== FTN_0047, Uncharacterized protein, Francisella tularensis ==

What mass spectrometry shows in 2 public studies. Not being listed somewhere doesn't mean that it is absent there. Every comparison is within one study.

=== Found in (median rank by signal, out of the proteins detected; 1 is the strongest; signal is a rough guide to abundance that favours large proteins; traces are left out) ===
cultured cells: #750 of 1300 (1 study)

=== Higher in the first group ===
membrane-enriched fraction of Francisella tularensis subsp. novicida U112 cultures | lpxL null mutant vs wild type, both at 21 °C | 1.9-fold (n=3)

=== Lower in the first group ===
membrane-enriched fraction of Francisella tularensis subsp. novicida U112 cultures | lpxD1 null mutant vs wild type, both at 21 °C | 1.8-fold (n=3)
membrane-enriched fraction of Francisella tularensis subsp. novicida U112 cultures | lpxD1 null mutant vs wild type, both at 25 °C | 4.1-fold (n=3)